PE 38:1

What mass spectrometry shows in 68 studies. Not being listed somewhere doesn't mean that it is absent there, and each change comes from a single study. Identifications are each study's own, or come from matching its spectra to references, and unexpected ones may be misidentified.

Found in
- liver (Mus musculus) [10 studies]
- blood plasma (Homo sapiens) [5 studies]
- blood serum (Homo sapiens) [3 studies]
- kidney (Mus musculus) [3 studies]
- skeletal muscle (Mus musculus) [3 studies]
- retina (Mus musculus) [3 studies]
- sciatic nerve (Mus musculus) [3 studies]
- blood plasma (Mus musculus) [3 studies]
- Huh-7 Lok cells (Homo sapiens) [2 studies]
- blood serum (Mus musculus) [2 studies]
- right ventricle (Ovis aries) [2 studies]
- eggs (Aedes albopictus) [1 study]
- larva (Danio rerio) [1 study]
- head (Drosophila melanogaster) [1 study]
- MDA-MB-468 cells (Homo sapiens) [1 study]
- white adipose tissue (Homo sapiens) [1 study]
- Huh7 cells (Homo sapiens) [1 study]
- GSC 8-11 cells (Homo sapiens) [1 study]
- skeletal muscle (Homo sapiens) [1 study]
- muscle (Homo sapiens) [1 study]
- BT-549 cells (Homo sapiens) [1 study]
- prostate (Homo sapiens) [1 study]
- 22Rv1 cells (Homo sapiens) [1 study]
- BE(1)N cells (Homo sapiens) [1 study]
- BE(2) cells (Homo sapiens) [1 study]
- CHLA-122 cells (Homo sapiens) [1 study]
- CHLA-136 cells (Homo sapiens) [1 study]
- CHLA-15 cells (Homo sapiens) [1 study]
- CHLA-20 cells (Homo sapiens) [1 study]
- COG-N-144 cells (Homo sapiens) [1 study]
- COG-N-145 cells (Homo sapiens) [1 study]
- hepatocytes (Homo sapiens) [1 study]
- HCT116 cells (Homo sapiens) [1 study]
- umbilical cord blood plasma (Homo sapiens) [1 study]
- cord blood plasma (Homo sapiens) [1 study]
- HOG cells (Homo sapiens) [1 study]
- brain organoids (Homo sapiens) [1 study]
- HEK293T cells (Homo sapiens) [1 study]
- neutrophils (Homo sapiens) [1 study]
- hippocampus (Homo sapiens) [1 study]
- frontal cortex (Homo sapiens) [1 study]
- RCC4 cells (Homo sapiens) [1 study]
- adrenal gland (Mus musculus) [1 study]
- brown adipose tissue (Mus musculus) [1 study]
- feces (Mus musculus) [1 study]
- small intestine (Mus musculus) [1 study]
- testis (Mus musculus) [1 study]
- dorsal root ganglion (Mus musculus) [1 study]
- macrophages (Mus musculus) [1 study]
- epididymal adipose tissue (Mus musculus) [1 study]
- cerebral cortex (Mus musculus) [1 study]
- cecum (Mus musculus) [1 study]
- cecum (Mus musculus with Bacteroides thetaiotaomicron) [1 study]
- RAW264.7 cells (Mus musculus) [1 study]
- entorhinal cortex (Mus musculus) [1 study]
- primary visual cortex (Mus musculus) [1 study]
- cortical neurons (Mus musculus) [1 study]
- ear skin (Mus musculus) [1 study]
- CH12 cells (Mus musculus) [1 study]
- brain (Mus musculus) [1 study]
- spinal cord (Mus musculus) [1 study]
- lung (Mus musculus) [1 study]
- mPDAC1 cells (Mus musculus) [1 study]
- pancreatic cancer cells (Mus musculus) [1 study]
- blood plasma (Rattus norvegicus) [1 study]
- supraspinatus muscle (Rattus norvegicus) [1 study]
- distal colon (Rattus norvegicus) [1 study]
- colon (Rattus norvegicus) [1 study]
- intestinal neoplasm (Rattus norvegicus) [1 study]
- kidney (Rattus norvegicus) [1 study]
- lung (Rattus norvegicus) [1 study]
- brown adipose tissue (Rattus norvegicus) [1 study]
- adult female worms (Schistosoma mansoni) [1 study]
- cultured cells (Trypanosoma brucei brucei) [1 study]

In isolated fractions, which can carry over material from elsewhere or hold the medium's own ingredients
- corpus luteum, lipid droplets (Bos taurus) [1 study]
- frontal cortex, extracellular vesicles (Homo sapiens) [1 study]
- RAW264.7 cells, dense microsomes (Mus musculus) [1 study]
- RAW264.7 cells, mitochondria (Mus musculus) [1 study]
- RAW264.7 cells, nucleus (Mus musculus) [1 study]
- RAW264.7 cells, plasma membrane (Mus musculus) [1 study]
- skeletal muscle, mitochondria (Mus musculus) [1 study]

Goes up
- esophageal adenocarcinoma vs healthy normal esophagus [esophageal biopsy tissue from patients]: 2× (n=10)
- outer layer of 3D spheroid vs 2D monolayer [human HCT 116 colon carcinoma cells]: 2.2× (n=4)
- high-fat diet vs control diet after lactation, control diet from mother and during lactation [liver of adult male C57BL/6JRcc mice]: 1.6× (n=3)
- high-fat diet for offspring vs control diet, mothers on control diet [liver of adult male C57BL/6 mice]: 2.4× (n=5)
- high-fat diet for mother and offspring vs control diet for both [liver of adult male C57BL/6 mice]: 2.1× (n=4)
- 370 µM homocysteine for 48 h vs 100 µM methionine at 0 h [human MDA-MB-468 breast cancer cells]: 1.5× (n=4)
- lipid-depleted vs lipid-replete serum, in RPMI [KrasG12D; Trp53-null mouse pancreatic ductal adenocarcinoma cells (mPDAC1) cultured in RPMI-1640]: 2.8× (n=3)
- lipid-depleted vs lipid-replete serum, in TIFM [KrasG12D; Trp53-null mouse pancreatic ductal adenocarcinoma cells (mPDAC1) cultured in TIFM]: 3× (n=3)
- Fads2 knockout vs wild type [testis of 8-10 week old male C57BL/6J mice]: 2.9× (n=3)

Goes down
- Sob-AM2 chow vs control chow in Cre-positive mice, 18 weeks after tamoxifen [serum of Plp1-iCKO-Myrf mice]: 3.8× (n=8)
- Cre-positive (Myrf loss) vs Cre-negative, 6 weeks after tamoxifen [brain of Plp1-iCKO-Myrf mice]: 1.5× (n=3)
- Cre-positive (Myrf loss) vs Cre-negative, 12 weeks after tamoxifen [brain of Plp1-iCKO-Myrf mice]: 1.8× (n=5)
- Cre-positive (Myrf loss) vs Cre-negative, 18 weeks after tamoxifen [brain of Plp1-iCKO-Myrf mice]: 1.7× (n=6)
- Cre-positive (Myrf loss) vs Cre-negative, 24 weeks after tamoxifen [brain of Plp1-iCKO-Myrf mice]: 1.5× (n=4)
- IDH1 R132H vs empty vector, both with DMSO [human HOG oligodendroglioma cells expressing IDH1 R132H vs human HOG oligodendroglioma cells expressing empty vector]: 1.5× (n=8)
- db/db diabetic vs db/m control [kidney of mice]: 1.8× (n=5)
- LPS (5 h) vs vehicle [liver of pregnant mice at gestational day 17]: 1.5× (n=7)
- tung oil-BSA vs fatty acid-free BSA, cells in TIFM [mouse mPDAC1 pancreatic cancer cells cultured in TIFM (tumor interstitial fluid medium)]: 1.6× (n=3)
- arginine supplementation (1.149 mM) vs none, in TIFM with lipid-replete serum [KrasG12D; Trp53-null mouse pancreatic ductal adenocarcinoma cells (mPDAC1) cultured in TIFM supplemented with 1.149 mM arginine vs KrasG12D; Trp53-null mouse pancreatic ductal adenocarcinoma cells (mPDAC1) cultured in TIFM]: 1.9× (n=3)
- aged (112 weeks) vs young (8 weeks) [femoral muscle of male C57BL/6J mice]: 1.6× (n=5)
- Cre-positive (Myrf loss) vs Cre-negative, 12 weeks after tamoxifen [spinal cord of Plp1-iCKO-Myrf mice]: 6.2× (n=5)
- Cre-positive (Myrf loss) vs Cre-negative, 18 weeks after tamoxifen [spinal cord of Plp1-iCKO-Myrf mice]: 6.2× (n=8)
- Cre-positive (Myrf loss) vs Cre-negative, 24 weeks after tamoxifen [spinal cord of Plp1-iCKO-Myrf mice]: 4.5× (n=3)
- 10 days after rotator cuff tear vs before tear [left supraspinatus muscle of rats]: 1.9× (n=5)
- 60 days after rotator cuff tear vs before tear [left supraspinatus muscle of rats]: 1.8× (n=5)

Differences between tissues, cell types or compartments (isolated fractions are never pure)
- cord blood vs first trimester maternal plasma [Homo sapiens]: 2× lower (n=44)